TOR2A, Torsin-2A in Homo sapiens

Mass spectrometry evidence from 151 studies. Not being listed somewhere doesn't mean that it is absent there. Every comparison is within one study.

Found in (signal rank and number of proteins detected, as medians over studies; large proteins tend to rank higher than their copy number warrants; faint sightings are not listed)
  NCI-H660 cells [rank 1200 of 9500 (1 study)]
  semen [rank 1100 of 1800 (1 study)]
  neutrophils [rank 2100 of 5000 (1 study)]
  Flp-In 293 cells [rank 2800 of 7700 (1 study)]
  HEK293 Flp-In cells [rank 3000 of 8400 (1 study)]
  sperm [rank 2700 of 6800 (2 studies, 1200 to 4200)]
  LNCaP cells [rank 3100 of 8800 (1 study)]
  monocyte-derived macrophages [rank 2600 of 5800 (4 studies, 1900 to 3400)]
  skin organoid epidermis [rank 2900 of 7100 (1 study)]
  OE19 cells [rank 2000 of 3200 (1 study)]
  sputum [rank 1800 of 2600 (1 study)]
  monocytes [rank 1900 of 2800 (1 study)]
  T47D cells [rank 2800 of 5900 (1 study)]
  HEK293T cells [rank 3100 of 7200 (5 studies, 2600 to 4400)]
  A375R cells [rank 2800 of 5600 (1 study)]
  jejunal enteroids [rank 3000 of 6700 (1 study)]
  NB4 cells [rank 2300 of 3800 (1 study)]
  jejunal mucosa [rank 3100 of 6400 (1 study)]
  endothelial colony forming cells [rank 3500 of 8300 (1 study)]
  blood neutrophils [rank 2400 of 4100 (5 studies, 2100 to 3300)]
  intestinal epithelial cell monolayers [rank 2900 of 5500 (1 study)]
  iPSC-derived neurons [rank 3500 of 8100 (3 studies, 2900 to 3800)]
  jejunal enterocytes [rank 3100 of 6200 (1 study)]
  pancreatic duct-like organoids [rank 2600 of 4200 (1 study)]
  HUVEC [rank 3500 of 7500 (2 studies, 2800 to 4300)]
  aortic smooth muscle cells [rank 3000 of 5300 (1 study)]
  breast tumor [rank 2800 of 4600 (1 study)]
  placenta barrier model [rank 3500 of 7000 (1 study)]
  peripheral blood mononuclear cells [rank 3400 of 6600 (1 study)]
  patient-derived tumoroids [rank 3500 of 6600 (1 study)]
  exocrine pancreas [rank 3600 of 6700 (1 study)]
  SaOS-2 cells [rank 3200 of 5400 (2 studies, 2500 to 4000)]
  CD4+ T cells [rank 3900 of 7700 (2 studies, 3700 to 4200)]
  blood outgrowth endothelial cells [rank 4100 of 8300 (1 study)]
  HAP1 cells [rank 3900 of 7600 (1 study)]
  MV4-11 cells [rank 4000 of 8100 (2 studies, 2400 to 5600)]
  pancreatic islets [rank 3800 of 6900 (1 study)]
  PANC-1 cells [rank 4000 of 7800 (1 study)]
  enteroids [rank 3600 of 6300 (1 study)]
  prostate cancer cells [rank 4500 of 9600 (1 study)]
  THP-1 cells [rank 3400 of 5400 (2 studies, 2700 to 4100)]
  cardiac endothelial cells [rank 4300 of 8400 (1 study)]
  peripheral blood leukemia cells [rank 3500 of 5600 (2 studies, 3400 to 3500)]
  AML cells [rank 3700 of 6300 (2 studies, 3700 to 3800)]
  coronary artery endothelial cells [rank 3300 of 4800 (1 study)]
  MelJuSo cells [rank 3900 of 6700 (1 study)]
  T-REx-293 cells [rank 4600 of 8900 (1 study)]
  BE(2)-C cells [rank 4200 of 7400 (1 study)]
  liver endothelial cells [rank 4500 of 8400 (1 study)]
  pancreatic cancer cells [rank 3800 of 5900 (2 studies, 2600 to 5000)]
  PC-3 cells [rank 4700 of 9000 (1 study)]
  brain endothelial cells [rank 4600 of 8500 (1 study)]
  colorectal tumor [rank 5000 of 10000 (1 study)]
  intestinal organoid monolayers (Homo sapiens with microbial community) [rank 4000 of 6300 (1 study)]
  cultured cancer cells [rank 4500 of 8300 (1 study)]
  induced pluripotent stem cells [rank 4700 of 8800 (2 studies, 4300 to 5100)]
  iPSC-derived macrophages [rank 4200 of 7200 (2 studies, 3700 to 4800)]
  MDA-MB-231 cells [rank 4900 of 9300 (2 studies, 4500 to 5200)]
  kidney endothelial cells [rank 4600 of 8500 (1 study)]
  DLD-1 cells [rank 4900 of 9300 (2 studies, 4300 to 5500)]
  cancer-associated fibroblasts [rank 4000 of 6400 (1 study)]
  leukemic stem/progenitor cells [rank 4500 of 7800 (1 study)]
  adrenal gland [rank 4100 of 6300 (1 study)]
  vertebra [rank 3900 of 5700 (1 study)]
  aortic endothelial cells [rank 4800 of 8600 (1 study)]
  MM.1S cells [rank 4100 of 6100 (4 studies, 3200 to 4500)]
  microglia [rank 4500 of 7200 (1 study)]
  MIA PaCa-2 cells [rank 4600 of 7700 (2 studies, 4200 to 5100)]
  dermal fibroblasts [rank 4500 of 7200 (2 studies, 3500 to 5500)]
  K562 cells [rank 4700 of 7700 (3 studies, 4500 to 5100)]
  colorectal cancer organoids [rank 4300 of 6400 (1 study)]
  umbilical vein endothelial cells [rank 4400 of 6700 (1 study)]
  lentoid bodies [rank 5000 of 8700 (1 study)]
  lung endothelial cells [rank 4900 of 8500 (1 study)]
  mammary xenograft tumor (Homo sapiens with Mus musculus) [rank 4800 of 8100 (1 study)]
  head and neck squamous cell carcinoma tumor [rank 5200 of 9200 (1 study)]
  SW1463 cells [rank 5100 of 8600 (1 study)]
  mobilized peripheral blood CD34+ cells [rank 5000 of 8300 (1 study)]
  OV231 cells [rank 4700 of 7200 (1 study)]
  NCI-H929 cells [rank 5100 of 8500 (1 study)]
  HEK293 cells [rank 5200 of 8900 (3 studies, 3000 to 6000)]
  breast [rank 4700 of 7300 (1 study)]
  LS1034 cells [rank 4900 of 7900 (1 study)]
  HMC3 cells [rank 5000 of 8100 (2 studies, 4800 to 5200)]
  H441 cells [rank 4900 of 7600 (1 study)]
  organotypic epidermis [rank 4700 of 6700 (1 study)]
  ovarian tumor [rank 5400 of 8900 (1 study)]
  HaCaT cells [rank 5400 of 9000 (2 studies, 5000 to 5900)]
  fibroblasts [rank 5000 of 7600 (1 study)]
  pancreatic tumor [rank 5100 of 7600 (1 study)]
  MCF7 cells [rank 5200 of 7900 (6 studies, 2900 to 5600)]
  prostate cancer organoids [rank 5000 of 7100 (1 study)]
  Huh7 cells [rank 5300 of 8200 (3 studies, 2800 to 5600)]
  OPM-2 cells [rank 5400 of 8100 (1 study)]
  RKO cells [rank 5200 of 7400 (1 study)]
  HepG2 cells [rank 5400 of 8200 (7 studies, 3900 to 6300)]
  SH-SY5Y cells [rank 5200 of 7500 (1 study)]
  iPSC-derived dopaminergic neurons [rank 5800 of 8800 (1 study)]
  U2OS cells [rank 5500 of 8000 (3 studies, 4100 to 6800)]
  iPSC-derived cardiomyocytes [rank 6800 of 11000 (1 study)]
  lymphoma cell lines [rank 6200 of 9100 (1 study)]
  1321N1 cells [rank 6900 of 11000 (1 study)]
  MDA-MB-468 cells [rank 7200 of 11000 (1 study)]
  LS180 cells [rank 7300 of 11000 (1 study)]
  SK-MEL-28 cells [rank 7300 of 11000 (1 study)]

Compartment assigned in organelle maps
  endoplasmic reticulum [MRC-5 cells, fibroblasts, HEK293 cells]

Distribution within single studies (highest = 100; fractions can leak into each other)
  HCC70 cells 100, MCF7 cells 97, HCC1954 cells 78, SK-BR-3 cells 70, down to HCC1187 cells 50
  T47D cells 100, MCF7 cells 78, HCC1419 cells 76, HCC1143 cells 61, down to BT-20 cells 34
  SUM185PE cells 100, MDA-MB-453 cells 73, HCC2157 cells 65, MDA-MB-231 cells 58, down to HCC1599 cells 43

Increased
  CR-1-31-B (10 nM, 36 h) vs DMSO, in BRAF-inhibitor-resistant human A375R melanoma cells selected with PLX4032: 1.7× (n=4)
  adrenocortical tumour vs normal adrenal tissue, in adrenal gland tissue from children: 3.2× (n=32)
  term vs second trimester gestation, in extracellular vesicles isolated from human amniotic fluid: 1.8× (n=6)
  cortical organoids (IDMA medium) vs undifferentiated iPSCs, in 10-week cortical organoids differentiated from human induced pluripotent stem cells vs human induced pluripotent stem cells (UCLiOO017-A-1 line): quantified only in IDMA organoid (n=3)
  Torin plus ATR inhibitor vs Torin alone, in cultured human cells (FamC set): 1.7× (n=4)
  STM METTL3 inhibitor vs DMSO, in cultured human cells: 1.3× (n=4)
  gefitinib-resistant HCC827/GR vs parental HCC827, in human HCC827 lung adenocarcinoma cells: 2.1× (n=3)
  BI03058451 (1 µM, 24 h) vs DMSO, in human HEK293 cells: 1.3× (n=3)
  cycloheximide (100 µg/ml, 24 h) vs DMSO, in human HEK293 cells: 1.4× (n=3)
  COX6B1 knockout vs wild type, in human HEK293 cells: 1.6× (n=3)
  ATP5F1B knockout vs wild type, in human HEK293 cells: 1.7× (n=3)
  DMAC1 knockout vs wild type, in human HEK293T cells: 2.2× (n=3)
  venetoclax-azacitidine resistant subline vs parental, in human HL-60 acute myeloid leukemia cells: 1.7× (n=4)
  day 7 of neuronal induction vs undifferentiated iPSCs, in human iPSC-derived cells carrying doxycycline-inducible NGN2, cultured feeder-free: 4.4× (n=3)
  day 14 of neuronal induction vs undifferentiated iPSCs, in human iPSC-derived cells carrying doxycycline-inducible NGN2, cultured feeder-free: 5.1× (n=3)
  day 17 of differentiation vs day 0, in human induced pluripotent stem cells differentiated into keratinocytes in culture: 2.5× (n=5)
  day 3 of neuronal differentiation vs undifferentiated iPSCs, in human KOLF2.1J iPSCs differentiated into neurons in culture: 2× (n=5)
  day 7 of neuronal differentiation vs undifferentiated iPSCs, in human KOLF2.1J iPSCs differentiated into neurons in culture: 2.5× (n=5)
  day 10 of neuronal differentiation vs undifferentiated iPSCs, in human KOLF2.1J iPSCs differentiated into neurons in culture: 2.3× (n=5)
  day 14 of neuronal differentiation vs undifferentiated iPSCs, in human KOLF2.1J iPSCs differentiated into neurons in culture: 2.6× (n=5); this study has 2 more such comparisons
  day 7 of differentiation vs day 0 iPSCs, in human Ff-I01 iPSCs differentiated into hepatocyte-like cells in 2D culture: 1.7× (n=3)
  day 9 of differentiation vs day 0 iPSCs, in human Ff-I01 iPSCs differentiated into hepatocyte-like cells in 2D culture: 1.6× (n=3)
  day 11 of differentiation vs day 0 iPSCs, in human Ff-I01 iPSCs differentiated into hepatocyte-like cells in 2D culture: 1.4× (n=3)
  day 13 of differentiation vs day 0 iPSCs, in human Ff-I01 iPSCs differentiated into hepatocyte-like cells in 2D culture: 1.5× (n=3); this study has 2 more such comparisons
  compound T (48 h) vs DMSO, in human LNCaP cells: 1.6× (n=3)
  day 15 of differentiation vs day 0, wild type, in human LUHMES cells differentiated towards neurons in culture: 4.7× (n=3)
  100 nM crenolanib vs DMSO control, in human MOLM-14 acute myeloid leukemia cells: 1.9× (n=3)
  crenolanib plus HPI-1 combination vs DMSO control, in human MOLM-14 acute myeloid leukemia cells: 1.6× (n=3)
  DOT1L inhibitor plus EZH2 inhibitor vs DMSO, in human OCI-Ly8 diffuse large B cell lymphoma cells: 1.9× (n=4)
  5 uM brequinar (24 h) vs DMSO, in human PaTu-8902 pancreatic cancer cells: 1.4× (n=3)
  500 nM brequinar (24 h) vs DMSO, in human PaTu-8988T pancreatic cancer cells: 1.4× (n=3)
  5 uM brequinar (24 h) vs DMSO, in human PaTu-8988T pancreatic cancer cells: 2.5× (n=3)
  compound T (48 h) vs DMSO, in human PC3 cells: 1.6× (n=3)
  signet ring carcinoma cells vs non-cancerous epithelial cells, in laser-microdissected cells from formalin-fixed prostate tissue of a patient with signet ring cell carcinoma: 2.2× (n=3)
  day 18 vs day 0 of neuronal induction, 3D culture, in human ReNcell neural stem cells differentiated into neurons: 1.7× (n=2)
  differentiated vs undifferentiated, wild type, in human SH-SY5Y neuroblastoma cells: 2.2× (n=3)
  differentiation for 10 days vs undifferentiated, wild type, in human SH-SY5Y neuroblastoma cells: 1.7× (n=3)
  DOT1L inhibitor plus EZH2 inhibitor vs DMSO, in human SU-DHL-6 diffuse large B cell lymphoma cells: 1.7× (n=4)
  MVA infection (12 h) vs mock-infected (12 h), in PMA-differentiated human THP-1 macrophages: 1.6× (n=2)
  MVA infection with cytosine arabinoside (12 h) vs mock-infected (12 h), in PMA-differentiated human THP-1 macrophages: 1.5× (n=2)

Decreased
  ITM2B knockdown vs control, in migrasomes purified from human 786-O renal carcinoma cells: 1.6× (n=3)
  COVID-19 patients vs healthy controls, in high-abundance-protein-depleted serum from adult humans: 1.5× (n=7)
  Torin vs DMSO, in cultured human cells (FamC set): 1.5× (n=4)
  PRMT6 knockout vs none, both in JMJD5 knockout cells, in human HepG2 cells: 2× (n=3)
  passage 0 vs day 17 of differentiation, in human induced pluripotent stem cells differentiated into keratinocytes in culture: 1.6× (n=5)
  sotorasib plus JWJ-01-306 vs sotorasib alone (5 days), in human pancreatic ductal adenocarcinoma cells: 1.8× (n=3)
  heterozygous USP7 knockout vs wild type, undifferentiated, in human SH-SY5Y neuroblastoma cells: 2.8× (n=3)

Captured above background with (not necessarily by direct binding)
  AMANZI G RNA pull-down vs sense control RNA pull-down, in RNA pull-downs from nuclear extract of human cultured cells: quantified only in AMANZI G (n=3)

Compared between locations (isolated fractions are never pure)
  membrane/organelle fraction vs cytosol, resting cells, in Homo sapiens CD4+ T cells: 2.7× higher (n=3)
  HLE cells vs PH5CH hepatocytes, in Homo sapiens: 4.2× lower (n=3)
  nucleus vs whole cell input, in human neural stem cells: 1.9× lower (n=4)